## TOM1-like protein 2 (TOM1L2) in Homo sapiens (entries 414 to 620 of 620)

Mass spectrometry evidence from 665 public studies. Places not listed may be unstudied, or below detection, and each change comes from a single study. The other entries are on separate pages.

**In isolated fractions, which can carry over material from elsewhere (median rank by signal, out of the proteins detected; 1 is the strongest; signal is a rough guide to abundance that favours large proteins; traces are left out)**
- retina, lysis buffer extract  #1200 of 4400 (1 study)
- A549 cells, late endosomes (Homo sapiens with Influenza A virus)  #1600 of 7200 (1 study)
- fibroblasts, cytosol (Homo sapiens with Murine respirovirus)  #1500 of 5900 (1 study)
- HEK293T cells, microsomes  #1700 of 6400 (1 study)
- cerebral cortex, microvessels  #1700 of 6100 (1 study)
- angular gyrus, sarkosyl-insoluble fraction  #2200 of 7500 (1 study)

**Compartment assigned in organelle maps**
- cytoplasm  MRC-5 cells, fibroblasts
- cytosol  NCI-H2009 cells, HFFF2 cells, HEK293 cells, SGBS adipocytes, A549 cells
- cytosol, including cytoskeleton  HCC827 cells, NCI-H322 cells, U251 cells

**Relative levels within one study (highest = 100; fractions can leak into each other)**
- central nervous system cancer cell lines 100, thyroid cancer cells 82, pleura cancer cell lines 81, esophagus cancer cell lines 81, down to haematopoietic and lymphoid cancer cell lines 24
- HCC1419 cells 100, BT-20 cells 39, MDA-MB-157 cells 37, MCF7 cells 32, down to HCC38 cells 21
- HCC1937 cells 100, BT-549 cells 70, MDA-MB-453 cells 65, SUM185PE cells 60, down to HCC1599 cells 42
- foreskin fibroblasts 100, embryoid bodies 26, induced pluripotent stem cells 21
- foreskin fibroblasts 100, embryoid bodies 28, embryonic stem cells 17
- foreskin fibroblasts 100, embryoid bodies 52, embryonic stem cells 41
- A375 cells 100, SK-MEL-3 cells 96, SK-MEL-1 cells 79, RPMI-7951 cells 65, down to G-361 cells 32
- TT cells 100, COR-L24 cells 99, KYSE-270 cells 52, SU.86.86 cells 11
- HUVEC 100, iPSC-derived endothelial cells 70, induced pluripotent stem cells 15
- CAL-33 cells 100, HEK293T cells 22, SK-N-AS cells 15, Jurkat cells 9
- RPE1 cells 100, HEK293T cells 53, HCT116 cells 33, U2OS cells 32
- SNU-182 cells 100, SNU-387 cells 21, HLE cells 18, HLF cells 12, down to PLC/PRF/5 cells 2
- MCF7 cells 100, NCI-H1975 cells 62, LPS141 cells 31, NCI-H2030 cells 28, down to SK-MEL-147 cells 12
- PANC-1 cells 100, HPAC cells 59, SW1990 cells 43, MIA PaCa-2 cells 42, down to Panc 10.05 cells 21
- KURAMOCHI cells 100, NIH:OVCAR-3 cells 29, SK-OV-3 cells 14, ES-2 cells 13, down to IGROV1 cells 10
- fractions of HEK293T cells: microsomes 100, whole 57, REEP5-positive ER membrane vesicles 27
- fractions of MDA-MB-231 cells: small extracellular vesicles 100, blebbisomes 59, motile vesicles 56, large extracellular vesicles 45

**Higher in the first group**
- bleomycin (60 ug/mL, 72 h) vs DMSO control — human A549 lung adenocarcinoma cells — 1.6-fold (n=5)
- term vs second trimester gestation — extracellular vesicles isolated from human amniotic fluid — 2.5-fold (n=6)
- COVID-19 patients vs healthy controls — high-abundance-protein-depleted serum from adult humans — 1.3-fold (n=7)
- differentiated cells vs stem cells — differentiated epithelial cells of human colon organoids grown in vitro vs stem cells of human colon organoids grown in vitro — 1.8-fold (n=3)
- neurons vs neural progenitor cells — cortical neurons differentiated from human induced pluripotent stem cells vs neural progenitor cells differentiated from human induced pluripotent stem cells — 6.9-fold (n=6)
- cortical organoids (IDMA medium) vs undifferentiated iPSCs — 10-week cortical organoids differentiated from human induced pluripotent stem cells vs human induced pluripotent stem cells (UCLiOO017-A-1 line) — quantified only in IDMA organoid (n=3)
- cortical organoids (BrainPhys medium) vs undifferentiated iPSCs — 10-week cortical organoids differentiated from human induced pluripotent stem cells vs human induced pluripotent stem cells (UCLiOO017-A-1 line) — quantified only in BrainPhys organoid (n=3)
- Torin vs DMSO — cultured human cells (FamC set) — 1.3-fold (n=4)
- FBL knockdown vs scrambled control, 48 h — cultured human cells — 1.3-fold (n=3)
- FBL knockdown vs scrambled control, 96 h — cultured human cells — 1.5-fold (n=3)
- 14 days of differentiation (PBS) vs undifferentiated — human neural stem cells differentiated in culture for 14 days vs human neural stem cells in culture — 1.9-fold (n=3)
- embryoid body differentiation vs undifferentiated stem cells — embryoid bodies differentiated from human H9 embryonic stem cells vs human H9 embryonic stem cells — 1.6-fold (n=3)
- YRDC knockdown vs control knockdown, both in high threonine medium — human GSC456 glioblastoma stem cells — 1.3-fold (n=4)
- ATP5F1B knockout vs wild type — human HEK293 cells — 1.6-fold (n=3)
- chronic heat stress 39 °C for 4 days vs 37 °C, Hsp90α knockout — human HEK293T cells — 1.6-fold (n=3)
- TSPAN3 overexpression vs CD63 overexpression — extracellular vesicles from human HEK-293T cells — 1.5-fold (n=3)
- ionizing radiation-induced senescence vs proliferating cells — human hTERT RPE-1 retinal pigment epithelial cells — 2.5-fold (n=4)
- 10 µM DUBTAC A1 (48 h) vs DMSO — human Huh7 cells — 1.6-fold (n=3)
- induced hepatocytes vs iPSCs, both control — induced hepatocytes differentiated from human iPSCs in culture vs human induced pluripotent stem cells — quantified only in iHep control (n=5)
- Ngn2-induced neurons (18 days) vs hiPSCs — human hiPSC-derived Ngn2-induced neurons vs human hiPSCs — 14-fold (n=2)
- day 1 vs day 0 of neuronal differentiation — H9 human embryonic stem cells differentiating into induced neurons by NGN2 induction — 1.7-fold (n=2)
- day 2 vs day 0 of neuronal differentiation — H9 human embryonic stem cells differentiating into induced neurons by NGN2 induction — 2.8-fold (n=2)
- day 4 vs day 0 of neuronal differentiation — H9 human embryonic stem cells differentiating into induced neurons by NGN2 induction — 4.6-fold (n=2)
- day 6 vs day 0 of neuronal differentiation — H9 human embryonic stem cells differentiating into induced neurons by NGN2 induction — 5.6-fold (n=2); this study has 3 more such comparisons
- 9 days of differentiation vs undifferentiated iPSCs — human iPSC-derived NGN2-induced glial-free excitatory neurons (igNeurons) differentiated from iPSCs — quantified only in Day 9 (n=3)
- day 40 neurons vs undifferentiated iPSCs — human iPSC-derived NGN2-induced glial-free excitatory neurons (igNeurons) differentiated from iPSCs — quantified only in Day 40 (n=3)
- day 7 of neuronal induction vs undifferentiated iPSCs — human iPSC-derived cells carrying doxycycline-inducible NGN2, cultured feeder-free — 24-fold (n=3)
- day 14 of neuronal induction vs undifferentiated iPSCs — human iPSC-derived cells carrying doxycycline-inducible NGN2, cultured feeder-free — 26-fold (n=3)
- day 60 vs day 5 of maturation, wild type — human iPSC-derived cardiomyocytes — 22-fold (n=3)
- day 60 vs day 5 of maturation, cTnC D65A mutant — human iPSC-derived cardiomyocytes — 17-fold (n=3)
- iPSC-derived endothelial cells (day 21) vs undifferentiated iPSCs — human iPSC-derived endothelial cells vs human induced pluripotent stem cells — 5-fold (n=3)
- day 17 of differentiation vs day 0 — human induced pluripotent stem cells differentiated into keratinocytes in culture — 11-fold (n=5)
- day 9 of differentiation vs day 0 iPSCs — human Ff-I01 iPSCs differentiated into hepatocyte-like cells in 2D culture — 1.8-fold (n=3)
- day 11 of differentiation vs day 0 iPSCs — human Ff-I01 iPSCs differentiated into hepatocyte-like cells in 2D culture — 2-fold (n=3)
- day 13 of differentiation vs day 0 iPSCs — human Ff-I01 iPSCs differentiated into hepatocyte-like cells in 2D culture — 2.5-fold (n=3)
- day 17 of differentiation vs day 0 iPSCs — human Ff-I01 iPSCs differentiated into hepatocyte-like cells in 2D culture — 2.8-fold (n=2)
- day 21 of differentiation vs day 0 iPSCs — human Ff-I01 iPSCs differentiated into hepatocyte-like cells in 2D culture — 3.4-fold (n=3)
- chronic BRAF-inhibitor resistant vs parental, both DMSO-treated — human K029A melanoma cells — 3.5-fold (n=3)
- differentiation day 3 (72 h) vs proliferating myoblasts (day -1) — immortalized human KM155C25 skeletal muscle satellite cells — 1.5-fold (n=3)
- differentiation day 4 (96 h) vs proliferating myoblasts (day -1) — immortalized human KM155C25 skeletal muscle satellite cells — 1.7-fold (n=3)
- 10 nM R1881 vs ethanol vehicle — human LNCaP cells grown in charcoal-stripped serum medium — 2.1-fold (n=3)
- day 15 of differentiation vs day 0, wild type — human LUHMES cells differentiated towards neurons in culture — quantified only in WT day 15 (n=3)
- FGF2 (24 h) vs control — human MCF-7 breast cancer cells — 1.6-fold (n=3)
- cisplatin-resistant vs cisplatin-sensitive — human MDA-MB-231 triple-negative breast cancer cells — 1.6-fold (n=3)
- palbociclib (7 days) vs DMSO, in serum-containing medium — human MDA-MB-231 breast cancer cells — 1.8-fold (n=2)
- palbociclib (7 days) vs DMSO, serum-free medium for the last 24 h — human MDA-MB-231 breast cancer cells — 1.5-fold (n=3)
- palbociclib (7 days) vs DMSO — serum-free culture medium of human MDA-MB-231 breast cancer cells — 1.4-fold (n=3)
- differentiation time point 10 vs time point 1 — human iPSC-derived patterned motor neurons — 9.7-fold (n=2)
- neural progenitor cells vs pluripotent stem cells — neural progenitor cells differentiated from human induced pluripotent stem cells vs human induced pluripotent stem cells — quantified only in NPC (n=6)
- MEK inhibitor (72 h) vs DMSO — human high-grade serous ovarian cancer cells — 1.8-fold (n=3)
- RMC-7977 (168 h) vs DMSO — human PANC-1 pancreatic cancer cells — 2-fold (n=3)
- day 59 duct-like organoids vs day 13 pancreatic progenitors — pancreatic cells differentiated in vitro from human embryonic stem cell line HUES8 — 1.7-fold (n=3)
- doxycycline-induced EWSR1-FLI1 knockdown vs untreated — human RD-ES Ewing sarcoma cells with doxycycline-inducible EWSR1-FLI1 shRNA — 1.5-fold (n=3)
- day 3 vs day 0 of neuronal induction, 2D culture — human ReNcell neural stem cells differentiated into neurons — 2.4-fold (n=2)
- day 8 vs day 0 of neuronal induction, 2D culture — human ReNcell neural stem cells differentiated into neurons — 2.6-fold (n=2)
- day 18 vs day 0 of neuronal induction, 2D culture — human ReNcell neural stem cells differentiated into neurons — 2.4-fold (n=2)
- day 3 vs day 0 of neuronal induction, 3D culture — human ReNcell neural stem cells differentiated into neurons — 1.7-fold (n=2); this study has 2 more such comparisons
- palbociclib 6 days vs 2 days — human RPE1 cells arrested in G1 with palbociclib — 1.4-fold (n=3)
- palbociclib alone (enlarged) vs palbociclib plus Torin1 for 6 days — human RPE1 cells arrested in G1 with palbociclib — 1.4-fold (n=3)
- retinoic acid (7 days) vs vehicle — human SH-SY5Y neuroblastoma cells — quantified only in RA 7 d (n=3)
- differentiated vs undifferentiated, wild type — human SH-SY5Y neuroblastoma cells — 1.8-fold (n=3)
- FT671 vs DMSO, undifferentiated — human SH-SY5Y neuroblastoma cells — 1.8-fold (n=3)
- differentiation for 10 days vs undifferentiated, wild type — human SH-SY5Y neuroblastoma cells — 2.5-fold (n=3)
- MZ1-resistant vs parental — human SUM159 breast cancer cells — 9.7-fold (n=4)
- acidic pH 6.4 vs pH 7.4, both in hypoxia — human SW1222 colorectal cancer cells — 1.8-fold (n=3)
- MVA infection (12 h) vs mock-infected (12 h) — PMA-differentiated human THP-1 macrophages — 1.6-fold (n=2)
- 1 nM R1881 for 28 h vs DMSO — human VCaP prostate cancer cells after 2 days in hormone-deprived medium — 1.5-fold (n=3)
- TA shRNA knockdown vs wild type (10 days) — human WaGa Merkel cell carcinoma cells — 1.7-fold (n=3)
- aging vs control — human WI-38 fibroblast cells — 1.8-fold

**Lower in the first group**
- 22Rv1 prostate cancer cells vs benign RWPE-1 cells, both in MEM — human 22Rv1 prostate cancer cells vs human RWPE-1 benign prostate epithelial cells — 1.8-fold (n=3)
- RS-35d (20 µM, 24 h) vs DMSO vehicle — human BxPC-3 pancreatic ductal adenocarcinoma cells — 2.5-fold (n=3)
- tazemetostat vs DMSO, wild-type HIV-1 infection — human CD4+ T cells infected in vitro with wild-type HIV-1 — 1.6-fold (n=6)
- colorectal adenocarcinoma vs matched benign colonic mucosa — colorectal adenocarcinoma tissue of colorectal cancer patients vs colonic mucosa of colorectal cancer patients — 2.1-fold (n=15)
- covalent PIN1 inhibitor CL41 vs DMSO — cultured human cells — 1.6-fold (n=2)
- covalent PIN1 inhibitor CL71 vs DMSO — cultured human cells — 1.4-fold (n=2)
- 30 days of differentiation vs undifferentiated stem cells — human neocortex-derived neuroepithelial stem cell cultures — 3.3-fold (n=3)
- 60 days of differentiation vs undifferentiated stem cells — human neocortex-derived neuroepithelial stem cell cultures — 3.5-fold (n=3)
- 90 days of differentiation vs undifferentiated stem cells — human neocortex-derived neuroepithelial stem cell cultures — 2.2-fold (n=3)
- 120 days of differentiation vs undifferentiated stem cells — human neocortex-derived neuroepithelial stem cell cultures — 2-fold (n=2)
- GC7 vs untreated — human DU145 prostate cancer cells — 2-fold (n=3)
- active eosinophilic esophagitis vs controls without active disease — esophageal biopsies from people — 1.5-fold (n=15)
- Barrett's esophagus vs normal esophagus — esophageal biopsies from humans — 2.5-fold (n=5)
- STIL vs FOXJ1-negative epithelium — laser-microdissected epithelial cells from human fallopian tube lesions and high-grade serous carcinoma — 1.6-fold (n=8)
- invasive carcinoma vs FOXJ1-negative epithelium — laser-microdissected epithelial cells from human fallopian tube lesions and high-grade serous carcinoma — 1.7-fold (n=6)
- high-irradiance blue light vs dark control — human HaCaT keratinocytes — quantified only in control (n=3)
- CB039 (24 h) vs DMSO — human HCT-116 colon cancer cells — 3.4-fold (n=4)
- MFN2-FLAG re-expression vs MFN2 knockout — human HEK293 cells — 1.9-fold (n=5)
- NDUFB10 knockout vs wild type — human HEK293T cells — 1.8-fold (n=3)
- MG132 vs DMSO in cysteine-free medium — human HEK293T cells — 2-fold (n=4)
- HCMV infection (72 h) vs mock, in ZAP knockout cells — human HFF-1 foreskin fibroblasts — 1.6-fold (n=4)
- iPSC 201B7 vs parental dermal fibroblasts — human induced pluripotent stem cells 201B7 vs human dermal fibroblasts HDF1388 in culture — quantified only in Fibroblasts (n=3)
- lesional vs non-lesional skin of psoriasis patients — laser-microdissected inner epidermis (excluding stratum corneum) of human skin biopsies — 1.6-fold (n=8)
- lesional psoriasis skin vs healthy control skin — laser-microdissected inner epidermis (excluding stratum corneum) of human skin biopsies — 1.7-fold (n=8)
- JC polyomavirus infection (day 14) vs mock infection — small extracellular vesicles from the supernatant of human iPSC-derived astrocytes — 1.7-fold (n=4)
- JC polyomavirus infection (day 21) vs mock infection — small extracellular vesicles from the supernatant of human iPSC-derived astrocytes — 2-fold (n=4)
- JC polyomavirus infection (day 28) vs mock infection — small extracellular vesicles from the supernatant of human iPSC-derived astrocytes — 2-fold (n=4)
- TNFα and IL-1β stimulation (14 days) vs unstimulated — small extracellular vesicles from the supernatant of human iPSC-derived astrocytes — 1.8-fold (n=5)
- passage 0 vs day 17 of differentiation — human induced pluripotent stem cells differentiated into keratinocytes in culture — 1.7-fold (n=5)
- imatinib-resistant ImR vs parental K562, both drug-free — human K562 chronic myeloid leukemia cells and their imatinib-resistant derivative ImR — 1.6-fold (n=4)
- day 34 vs day 22 of differentiation — kidney organoids differentiated from human induced pluripotent stem cells — 1.8-fold (n=3)
- idiopathic pulmonary fibrosis vs control — lung tissue biopsies from adult patients — 1.5-fold (n=11)
- lung tumor vs normal tumor-adjacent tissue — lung tissue of non-small cell lung cancer patients — 1.6-fold (n=25)
- TGF-β1 vs untreated — human LX-2 hepatic stellate cell line lysates — 1.5-fold (n=6)
- pancreatoblastoma vs acinar cell carcinoma — formalin-fixed paraffin-embedded pancreas tissue from people — quantified only in acinar carcinoma (n=10)
- KSFM vs MEM culture medium in RWPE-1 cells — human RWPE-1 benign prostate epithelial cells — 1.7-fold (n=3)
- 10 µM TBBPA vs DMSO (8 days) — in vitro differentiated human SGBS adipocytes — 1.8-fold (n=4)
- 7 days after wounding vs 1 day after wounding — full-thickness skin biopsies from leg wounds of healthy older adults — 1.3-fold (n=14)
- West Nile virus infection vs mock — human SK-N-SH neuroblastoma cells — 2.5-fold (n=3)
- 1 mM glyoxal (48 h) vs untreated — primary human umbilical vein endothelial cells (HUVEC) — 1.7-fold (n=4)
- 100 mM ethanol for 48 h vs untreated — human VL-17A cells (HepG2 derivative overexpressing alcohol dehydrogenase and CYP2E1) — 1.6-fold (n=5)

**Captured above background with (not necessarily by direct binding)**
- Ub-ADPr probe pull-down vs Ub75 control probe, without H2O2 — streptavidin pull-downs of biotinylated ubiquitin probes from human cell lysate — quantified only in Ub-ADPr no H2O2 (n=3)
- Kir2.1 wild-type BioID vs transmembrane control BioID — BirA*-FLAG bait BioID streptavidin pull-downs from human Flp-In T-REx 293 cells — quantified only in Kir2.1 WT (n=3)
- Kir2.1 Δ314-315 mutant BioID vs transmembrane control BioID — BirA*-FLAG bait BioID streptavidin pull-downs from human Flp-In T-REx 293 cells — quantified only in Kir2.1 mutant (n=3)
- ubiquitin bait vs empty beads — affinity enrichments from human HEK293 cell extracts — quantified only in Ub (n=3)
- DOR-APEX2 pull-down vs cytoplasmic GFP-APEX2 pull-down, both with non-targeting siRNA — streptavidin pull-downs of APEX2-biotinylated proteins from human HEK293 Flp-In cells — 3.1-fold (n=3)
- H1.2 pull-down vs empty beads — Strep-Tactin pull-downs from human HEK293T cell lysate — 52-fold (n=3)
- ubiquitin pull-down vs empty beads — Strep-Tactin pull-downs from human HEK293T cell lysate — 950-fold (n=3)
- TMEM192-3xHA vs TMEM192-2xFLAG IP, in parental cells — lysosome immunoprecipitations from human 293T cells expressing tagged TMEM192 — quantified only in PAR HA LysoIP (n=4)
- late endosome/lysosome APEX2 (LAMTOR1) vs cytosolic APEX2 (NES) — streptavidin pull-downs of APEX2-biotinylated proteins from human HEK293T cells — 4-fold (n=3)
- PLD3-FLAG pull-down vs untagged PLD3 control — anti-FLAG pull-downs from human HEK293T cells co-expressing PLD3 and FICD — quantified only in PLD3-FLAG bait (n=3)
- AKAP2 pull-down vs empty vector pull-down — Strep-Tactin pull-downs from human HEK293T cells — quantified only in AKAP2 bait (n=3)
- RPL19-9xFLAG pull-down vs parental HEK293T pull-down — anti-FLAG pull-downs from human HEK293T cells — 2.7-fold (n=4)
- RPS18-9xFLAG pull-down vs parental HEK293T pull-down — anti-FLAG pull-downs from human HEK293T cells — 2-fold (n=4)
- MCP-BEL1-VP16x2 pull-down vs unfused MCP pull-down — anti-FLAG pull-downs from human HEK293T cells expressing dCas9 and a CXCR4-targeting gRNA — quantified only in BEL1-VP16x2 (n=4)
- MCP-VP16x2-BEL1 pull-down vs unfused MCP pull-down — anti-FLAG pull-downs from human HEK293T cells expressing dCas9 and a CXCR4-targeting gRNA — quantified only in VP16x2-BEL1 (n=4)
- MCP-E1A-HSF1-MLLx3 pull-down vs unfused MCP pull-down — anti-FLAG pull-downs from human HEK293T cells expressing dCas9 and a CXCR4-targeting gRNA — quantified only in E1A-HSF1-MLLx3 (n=4)
- MCP-VIRF2-ICP4-11-MLLx3 pull-down vs unfused MCP pull-down — anti-FLAG pull-downs from human HEK293T cells expressing dCas9 and a CXCR4-targeting gRNA — quantified only in VIRF2-ICP4-MLLx3 (n=4)
- anti-AAK1 IP from wild-type vs AAK1 knockout cells — anti-AAK1 immunoprecipitates from human hTERT RPE1 cells — 5.7-fold (n=4)
- IFNAR1-TurboID vs Lyn11-GFP-TurboID, both with IFN-α2 for 60 min — streptavidin pull-downs of biotinylated proteins from human MRC-5/hTERT lung fibroblasts expressing TurboID fusions — quantified only in IFNAR1 60 min (n=3)
- ubiquitin bait vs empty beads — affinity enrichments from human SH-SY5Y cell extracts — 250-fold (n=3)

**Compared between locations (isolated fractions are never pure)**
- late vs early endosomes, infected without amphotericin B — Homo sapiens A549 cells — 1.7-fold higher (n=3)
- primary adipocytes vs stromal vascular fraction — Homo sapiens — 3.6-fold higher (n=7)
- blood outgrowth endothelial cells vs umbilical vein endothelial cells, both untreated — Homo sapiens — 1.7-fold higher (n=3)
- density fraction 4 (endo-lysosomal-enriched EVs) vs fraction 1 (plasma membrane-enriched EVs) — extracellular vesicles isolated by density gradient from postmortem brain tissue of individuals with Alzheimer's disease — 1.7-fold higher (n=8)
- density fraction 8 vs fraction 1 — extracellular vesicles isolated by density gradient from postmortem brain tissue of individuals with Alzheimer's disease — 2.6-fold higher (n=5)
- cancer-associated fibroblasts vs cancer cell lines — Homo sapiens — 2.6-fold higher (n=3)
- nucleus vs cytosol, resting cells — Homo sapiens CD4+ T cells — 2.6-fold lower (n=3)
- membrane/organelle fraction vs cytosol, resting cells — Homo sapiens CD4+ T cells — 2.4-fold lower (n=3)
- isolated cerebral vessels vs bulk cortical tissue — cortical brain tissue of healthy adult humans — 6.9-fold lower (n=4)
- fibroblasts vs iPSCs — Homo sapiens — 4.8-fold higher (n=3)
- foreskin fibroblasts vs H9 embryonic stem cells — Homo sapiens — 6-fold higher (n=3)
- foreskin fibroblasts vs HS980 embryonic stem cells — Homo sapiens — 2.4-fold higher (n=3)
- nuclear fraction vs cytoplasmic fraction — Homo sapiens HEK293F cells — quantified only in cytoplasm input (n=4)
- hepatic stellate cells vs hepatocytes — Homo sapiens — 7.6-fold higher (n=3)
- HepG2 cells vs PH5CH hepatocytes — Homo sapiens — 4.7-fold lower (n=3)
- HUVECs vs iPSCs — Homo sapiens — 6.6-fold higher (n=3)
- neurites vs somata, wild-type ZNF804A — Homo sapiens iPSC-derived cortical neurons — 1.9-fold higher (n=5)
- KURAMOCHI vs OVSAHO cells — Homo sapiens — 9.1-fold higher (n=6)
- KURAMOCHI vs NIHOVCAR3 cells — Homo sapiens — 3.3-fold higher (n=6)
- liver sinusoidal endothelial cells vs hepatocytes — Homo sapiens — 5.5-fold higher (n=3)
- MCF-7 vs HEK293 cells — Homo sapiens — 4.2-fold higher (n=3)
- MoVes vs small EVs — extracellular vesicles from human MDA-MB-231 breast cancer cells — 1.7-fold lower (n=3)
- islets vs exocrine tissue, non-pregnant — Homo sapiens — 2.6-fold higher (n=6)
- subacromial bursa vs supraspinatus tendon — Homo sapiens — 1.8-fold higher (n=7)
- extracellular vesicles vs whole cell lysate — Homo sapiens trophectoderm stem cells — 3.5-fold higher (n=6)
- whole adipose tissue vs stromal vascular fraction — Homo sapiens — 3-fold higher (n=7)

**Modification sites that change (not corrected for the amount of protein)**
- K447 ubiquitination (diGly remnant on lysine) (Q6ZVM7): CCNF knockout vs wild type — human SH-SY5Y cells — 2-fold lower (n=4)
- S160 phosphorylation (Q6ZVM7): CRP-XL (10 µg/ml, 5 min) vs resting — washed blood platelets from healthy adult volunteers — 3.5-fold higher (n=5)
- S160 phosphorylation (Q6ZVM7): 10% serum (10 min) vs untreated — human cardiac myocytes (HCM) in culture — 2.5-fold higher (n=4)
- S160 phosphorylation (Q6ZVM7): 10% serum (10 min) vs untreated — human DLD-1 cells — 1.6-fold higher (n=4)
- S394 phosphorylation (Q6ZVM7): 30 min anti-IgM stimulation vs unstimulated, both with DMSO solvent — human BL-2 Burkitt lymphoma cells — 2.3-fold higher (n=2)
- S394 phosphorylation (Q6ZVM7): okadaic acid vs untreated — human retinal pigment epithelial cells — 3-fold higher (n=3)
- S423 phosphorylation (Q6ZVM7): 10% serum (10 min) vs untreated — human HaCaT cells — 3.7-fold higher (n=4)
- S457 phosphorylation (Q6ZVM7): TNF (15 min) vs untreated — human U937 cells (control clones) — quantified only in TNF 15 min (n=7)
- S479 phosphorylation (Q6ZVM7): CRP-XL (10 µg/ml, 5 min) vs resting — washed blood platelets from healthy adult volunteers — 1.4-fold higher (n=5)
- S479 phosphorylation (Q6ZVM7): 10% serum (10 min) vs untreated — human cardiac myocytes (HCM) in culture — 2.8-fold higher (n=4)
- S479 phosphorylation (Q6ZVM7): 10% serum (10 min) vs untreated — human DLD-1 cells — 1.6-fold higher (n=4)
- S479 phosphorylation (Q6ZVM7): okadaic acid vs untreated — human retinal pigment epithelial cells — 1.3-fold lower (n=3)
- S479 phosphorylation (Q6ZVM7): LB-100 (4 µM, 12 h) vs untreated — human SW-480 colorectal adenocarcinoma cells — 2-fold higher (n=4)
- T177 phosphorylation (Q6ZVM7): 10% serum (10 min) vs untreated — human HaCaT cells — 3.6-fold higher (n=4)
- T401 phosphorylation (Q6ZVM7): 10% serum (10 min) vs untreated — human cardiac myocytes (HCM) in culture — 5.5-fold higher (n=4)
- T401 phosphorylation (Q6ZVM7): 10% serum (10 min) vs untreated — human HaCaT cells — 5.5-fold higher (n=4)
- T401 phosphorylation (Q6ZVM7): 10% serum (10 min) vs untreated — human ML-1 cells — 7.5-fold higher (n=4)
- T456 phosphorylation (Q6ZVM7): CRP-XL (10 µg/ml, 5 min) vs resting — washed blood platelets from healthy adult volunteers — 1.5-fold lower (n=5)
- Y192 phosphorylation (Q6ZVM7): 10% serum (10 min) vs untreated — human HaCaT cells — 1.7-fold higher (n=4)
- Y404 phosphorylation (Q6ZVM7): 30 min anti-IgM stimulation vs unstimulated, both with DMSO solvent — human BL-2 Burkitt lymphoma cells — 1.5-fold higher (n=2)
- Y404 phosphotyrosine (Q6ZVM7): CRP-XL (10 µg/ml, 5 min) vs resting — washed blood platelets from healthy adult volunteers — 2.7-fold higher (n=5)
- Y404 phosphorylation (Q6ZVM7): 10% serum (10 min) vs untreated — human HaCaT cells — 1.6-fold higher (n=4)
- Y404 tyrosine phosphorylation (Q6ZVM7): CSK inhibitor (15 min) vs DMSO — human HBL1 B-cell lymphoma cells — 2.6-fold higher (n=3)
- Y404 tyrosine phosphorylation (Q6ZVM7): 3-IB-PP1 (15 min) vs DMSO — human TMD8 B-cell lymphoma cells expressing analog-sensitive CSK-T266G — 6.8-fold higher (n=2)